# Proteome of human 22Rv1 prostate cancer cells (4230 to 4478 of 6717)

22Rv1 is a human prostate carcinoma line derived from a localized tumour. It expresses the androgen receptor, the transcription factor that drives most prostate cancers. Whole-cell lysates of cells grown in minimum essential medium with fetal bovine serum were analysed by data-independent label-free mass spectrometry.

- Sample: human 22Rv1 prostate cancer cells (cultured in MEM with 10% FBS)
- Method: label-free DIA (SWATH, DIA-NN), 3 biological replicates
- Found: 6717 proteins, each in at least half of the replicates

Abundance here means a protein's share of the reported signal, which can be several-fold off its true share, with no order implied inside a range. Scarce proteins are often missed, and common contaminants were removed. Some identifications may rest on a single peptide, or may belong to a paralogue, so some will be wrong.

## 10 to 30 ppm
- ABCB8 – Mitochondrial potassium channel ATP-binding subunit
- ACADL – Long-chain specific acyl-CoA dehydrogenase, mitochondrial
- ACTR3B – Actin-related protein 3B
- ADAM9 – Disintegrin and metalloproteinase domain-containing protein 9
- AHCYL2 – Adenosylhomocysteinase 3
- AKAP8 – A-kinase anchor protein 8
- ANGEL2 – Protein angel homolog 2
- ANKS1A – Ankyrin repeat and SAM domain-containing protein 1A
- ANLN – Anillin
- AP1AR – AP-1 complex-associated regulatory protein
- ARHGAP6 – Rho GTPase-activating protein 6
- ARHGEF12 – Rho guanine nucleotide exchange factor 12
- ATE1 – Arginyl-tRNA--protein transferase 1
- ATP9A – Probable phospholipid-transporting ATPase IIA
- AURKB – Aurora kinase B
- B3GALT6 – Beta-1,3-galactosyltransferase 6
- B3GLCT – Beta-1,3-glucosyltransferase
- BAIAP2L1 – BAR/IMD domain-containing adapter protein 2-like 1
- BORCS5 – BLOC-1-related complex subunit 5
- CAMSAP3 – Calmodulin-regulated spectrin-associated protein 3
- CARNMT1 – Carnosine N-methyltransferase
- CC2D1B – Coiled-coil and C2 domain-containing protein 1B
- CCDC43 – Coiled-coil domain-containing protein 43
- CCNB1 – G2/mitotic-specific cyclin-B1
- CCNC – Cyclin-C
- CDC16 – Cell division cycle protein 16 homolog
- CDK7 – Cyclin-dependent kinase 7
- CELF3 – CUGBP Elav-like family member 3
- CHD3 – Chromodomain-helicase-DNA-binding protein 3
- CHM – Rab proteins geranylgeranyltransferase component A 1
- CHML – Rab proteins geranylgeranyltransferase component A 2
- CHMP2B – Charged multivesicular body protein 2b
- CLCN7 – H(+)/Cl(-) exchange transporter 7
- CMC2 – COX assembly mitochondrial protein 2 homolog
- CNPY4 – Protein canopy homolog 4
- COMMD10 – COMM domain-containing protein 10
- COMMD4 – COMM domain-containing protein 4
- COMMD9 – COMM domain-containing protein 9
- COQ10B – Coenzyme Q-binding protein COQ10 homolog B, mitochondrial
- COQ8B – Atypical kinase COQ8B, mitochondrial
- COX7A2L – Cytochrome c oxidase subunit 7A2-like, mitochondrial
- CRADD – Death domain-containing protein CRADD
- CRIPT – Cysteine-rich PDZ-binding protein
- CTDNEP1 – CTD nuclear envelope phosphatase 1
- CTDSPL2 – CTD small phosphatase-like protein 2
- CYB561 – Transmembrane ascorbate-dependent reductase CYB561
- DAXX – Death domain-associated protein 6
- DCAF1 – DDB1- and CUL4-associated factor 1
- DDHD2 – Triacylglycerol hydrolase DDHD2
- DEPTOR – DEP domain-containing mTOR-interacting protein
- DHX34 – Probable ATP-dependent RNA helicase DHX34
- DHX8 – ATP-dependent RNA helicase DHX8
- DMAP1 – DNA methyltransferase 1-associated protein 1
- DNTTIP2 – Deoxynucleotidyltransferase terminal-interacting protein 2
- DOHH – Deoxyhypusine hydroxylase
- DOLPP1 – Dolichyldiphosphatase 1
- DSCC1 – Sister chromatid cohesion protein DCC1
- DUS2 – tRNA-dihydrouridine(20) synthase [NAD(P)+]-like
- ELAPOR1 – Endosome/lysosome-associated apoptosis and autophagy regulator 1
- ENDOD1 – Endonuclease domain-containing 1 protein
- ERCC3 – General transcription and DNA repair factor IIH helicase/translocase subunit XPB
- ERI1 – 3'-5' exoribonuclease 1
- EZH2 – Histone-lysine N-methyltransferase EZH2
- FAM83H – Protein FAM83H
- FAM8A1 – Protein FAM8A1
- FBXL18 – F-box/LRR-repeat protein 18
- FBXO7 – F-box only protein 7
- FGFR1OP2 – FGFR1 oncogene partner 2
- FLNC – Filamin-C
- FPGS – Folylpolyglutamate synthase, mitochondrial
- FRYL – Protein furry homolog-like
- GALNT1 – Polypeptide N-acetylgalactosaminyltransferase 1
- GATAD2B – Transcriptional repressor p66-beta
- GEMIN6 – Gem-associated protein 6
- GFOD2 – Glucose-fructose oxidoreductase domain-containing protein 2
- GK – Glycerol kinase
- GLE1 – mRNA export factor GLE1
- GOLGA4 – Golgin subfamily A member 4
- GOSR2 – Golgi SNAP receptor complex member 2
- GPALPP1 – GPALPP motifs-containing protein 1
- GPATCH8 – G patch domain-containing protein 8
- GPM6A – Neuronal membrane glycoprotein M6-a
- GRB7 – Growth factor receptor-bound protein 7
- GSPT2 – Eukaryotic peptide chain release factor GTP-binding subunit ERF3B
- GTPBP8 – GTP-binding protein 8
- GXYLT1 – Glucoside xylosyltransferase 1
- HAUS1 – HAUS augmin-like complex subunit 1
- HIP1R – Huntingtin-interacting protein 1-related protein
- HPS6 – BLOC-2 complex member HPS6
- IER3IP1 – Immediate early response 3-interacting protein 1
- IKBIP – Inhibitor of nuclear factor kappa-B kinase-interacting protein
- INPP5K – Inositol polyphosphate 5-phosphatase K
- INTS2 – Integrator complex subunit 2
- INTS4 – Integrator complex subunit 4
- IP6K1 – Inositol hexakisphosphate kinase 1
- IRF2BPL – Probable E3 ubiquitin-protein ligase IRF2BPL
- IRS2 – Insulin receptor substrate 2
- IVL – Involucrin
- LAMA3 – Laminin subunit alpha-3
- LPGAT1 – Acyl-CoA:lysophosphatidylglycerol acyltransferase 1
- LRCH3 – DISP complex protein LRCH3
- LRRC14 – Leucine-rich repeat-containing protein 14
- MAEA – E3 ubiquitin-protein transferase MAEA
- MAN1A2 – Mannosyl-oligosaccharide 1,2-alpha-mannosidase IB
- MAN2B2 – Epididymis-specific alpha-mannosidase
- MAP3K11 – Mitogen-activated protein kinase kinase kinase 11
- MAX – Protein max
- MCM3AP – Germinal-center associated nuclear protein
- MCUR1 – Mitochondrial calcium uniporter regulator 1
- MED16 – Mediator of RNA polymerase II transcription subunit 16
- MED23 – Mediator of RNA polymerase II transcription subunit 23
- MFAP1 – Microfibrillar-associated protein 1
- MINDY3 – Ubiquitin carboxyl-terminal hydrolase MINDY-3
- MKKS – Alternative protein MKKS
- MLYCD – Malonyl-CoA decarboxylase, mitochondrial
- MORF4L2 – Mortality factor 4-like protein 2
- MPC1 – Mitochondrial pyruvate carrier 1
- MPHOSPH10 – U3 small nucleolar ribonucleoprotein protein MPP10
- MRGBP – MRG/MORF4L-binding protein
- MRPS12 – Small ribosomal subunit protein uS12m
- MRPS14 – Small ribosomal subunit protein uS14m
- MTIF2 – Translation initiation factor IF-2, mitochondrial
- MTMR6 – Phosphatidylinositol-3,5-bisphosphate 3-phosphatase MTMR6
- MTR – Methionine synthase
- MYO3B – Myosin-IIIb
- NAGA – Alpha-N-acetylgalactosaminidase
- NEPRO – Nucleolus and neural progenitor protein
- NPNT – Nephronectin
- NUB1 – NEDD8 ultimate buster 1
- ORC3 – Origin recognition complex subunit 3
- ORC4 – Origin recognition complex subunit 4
- ORMDL3 – ORM1-like protein 3
- OSBPL11 – Oxysterol-binding protein-related protein 11
- OSBPL1A – Oxysterol-binding protein-related protein 1
- OSBPL2 – Oxysterol-binding protein-related protein 2
- PALS1 – Protein PALS1
- PANK3 – Pantothenate kinase 3
- PARP14 – Protein mono-ADP-ribosyltransferase PARP14
- PEX3 – Peroxisomal biogenesis factor 3
- PHAF1 – Phagosome assembly factor 1
- PHC2 – Polyhomeotic-like protein 2
- PHC3 – Polyhomeotic-like protein 3
- PHF3 – PHD finger protein 3
- PI4K2A – Phosphatidylinositol 4-kinase type 2-alpha
- PI4K2B – Phosphatidylinositol 4-kinase type 2-beta
- PIK3CB – Phosphatidylinositol 4,5-bisphosphate 3-kinase catalytic subunit beta isoform
- PLPP3 – Phospholipid phosphatase 3
- POLD3 – DNA polymerase delta subunit 3
- POLR3F – DNA-directed RNA polymerase III subunit RPC6
- POLR3K – DNA-directed RNA polymerase III subunit RPC10
- POP5 – Ribonuclease P/MRP protein subunit POP5
- PRIM2 – DNA primase large subunit
- PRORP – Mitochondrial ribonuclease P catalytic subunit
- PSME4 – Proteasome activator complex subunit 4
- PTPN12 – Tyrosine-protein phosphatase non-receptor type 12
- QKI – KH domain-containing RNA-binding protein QKI
- RAB17 – Ras-related protein Rab-17
- RAB4B – Ras-related protein Rab-4B
- RAB6B – Ras-related protein Rab-6B
- RABEPK – Rab9 effector protein with kelch motifs
- RBBP6 – E3 ubiquitin-protein ligase RBBP6
- REL – Proto-oncogene c-Rel
- RMND5A – E3 ubiquitin-protein transferase RMND5A
- RNF126 – E3 ubiquitin-protein ligase RNF126
- RNF220 – E3 ubiquitin-protein ligase RNF220
- RNGTT – mRNA-capping enzyme
- RTN4 – Reticulon-4
- SAC3D1 – SAC3 domain-containing protein 1
- SBF1 – Myotubularin-related protein 5
- SDE2 – Splicing regulator SDE2
- SEPSECS – O-phosphoseryl-tRNA(Sec) selenium transferase
- SETD1A – Histone-lysine N-methyltransferase SETD1A
- SH3BGRL – Adapter SH3BGRL
- SH3PXD2B – SH3 and PX domain-containing protein 2B
- SIGIRR – Single Ig IL-1-related receptor
- SIL1 – Nucleotide exchange factor SIL1
- SIRT2 – NAD-dependent protein deacetylase sirtuin-2
- SLTM – SAFB-like transcription modulator
- SMG7 – Nonsense-mediated mRNA decay factor SMG7
- SNAP29 – Synaptosomal-associated protein 29
- SNAPIN – SNARE-associated protein Snapin
- SNX17 – Sorting nexin-17
- SPINT1 – Kunitz-type protease inhibitor 1
- SRBD1 – S1 RNA-binding domain-containing protein 1
- STX16 – Syntaxin-16
- SUGP2 – SURP and G-patch domain-containing protein 2
- SUMF1 – Formylglycine-generating enzyme
- SUN1 – SUN domain-containing protein 1
- SUZ12 – Polycomb protein SUZ12
- SYNRG – Synergin gamma
- TAB1 – TGF-beta-activated kinase 1 and MAP3K7-binding protein 1
- TACC2 – Transforming acidic coiled-coil-containing protein 2
- TAF9 – Transcription initiation factor TFIID subunit 9
- TCIRG1 – V-type proton ATPase 116 kDa subunit a 3
- TERF2 – Telomeric repeat-binding factor 2
- TEX30 – Testis-expressed protein 30
- TMEM186 – Transmembrane protein 186
- TMEM201 – Transmembrane protein 201
- TMEM59 – Transmembrane protein 59
- TOM1 – Target of Myb1 membrane trafficking protein
- TOM1L1 – TOM1-like protein 1
- TOP2A – DNA topoisomerase 2-alpha
- TOR3A – Torsin-3A
- TP53BP2 – Apoptosis-stimulating of p53 protein 2
- TPBG – Trophoblast glycoprotein
- TRAF2 – TNF receptor-associated factor 2
- TRAPPC13 – Trafficking protein particle complex subunit 13
- TRAPPC8 – Trafficking protein particle complex subunit 8
- TRIP12 – E3 ubiquitin-protein ligase TRIP12
- TRIP4 – Activating signal cointegrator 1
- TSC2 – Tuberin
- TSPYL4 – Testis-specific Y-encoded-like protein 4
- TTC9C – Tetratricopeptide repeat protein 9C
- TUSC2 – Tumor suppressor candidate 2
- TYSND1 – Peroxisomal leader peptide-processing protease
- UBAP1 – Ubiquitin-associated protein 1
- UBE2B – Ubiquitin-conjugating enzyme E2 B
- UBIAD1 – UbiA prenyltransferase domain-containing protein 1
- UHRF1 – E3 ubiquitin-protein ligase UHRF1
- URI1 – Unconventional prefoldin RPB5 interactor 1
- USE1 – Vesicle transport protein USE1
- USP54 – Ubiquitin carboxyl-terminal hydrolase 54
- USP8 – Ubiquitin carboxyl-terminal hydrolase 8
- VMA21 – Vacuolar ATPase assembly integral membrane protein VMA21
- VPS41 – Vacuolar protein sorting-associated protein 41 homolog
- WAPL – Wings apart-like protein homolog
- WASHC2A – WASH complex subunit 2A
- WDR33 – pre-mRNA 3' end processing protein WDR33
- WDR4 – tRNA (guanine-N(7)-)-methyltransferase non-catalytic subunit WDR4
- WDR45 – WD repeat domain phosphoinositide-interacting protein 4
- WDR46 – WD repeat-containing protein 46
- WDR47 – WD repeat-containing protein 47
- WDR75 – WD repeat-containing protein 75
- WDR81 – WD repeat-containing protein 81
- WDR83 – WD repeat domain-containing protein 83
- WIZ – Protein Wiz
- XPR1 – Solute carrier family 53 member 1
- YTHDC1 – YTH domain-containing protein 1
- YTHDF1 – YTH domain-containing family protein 1
- YY1 – Transcriptional repressor protein YY1
- ZC3H18 – Zinc finger CCCH domain-containing protein 18
- ZCCHC3 – Zinc finger CCHC domain-containing protein 3
- ZDHHC13 – Palmitoyltransferase ZDHHC13
- ZFYVE19 – Abscission/NoCut checkpoint regulator
- ZMYND8 – MYND-type zinc finger-containing chromatin reader ZMYND8
- ZNF503 – Zinc finger protein 503
- ZNF512 – Zinc finger protein 512
- ZNF579 – Zinc finger protein 579
- ZPR1 – Zinc finger protein ZPR1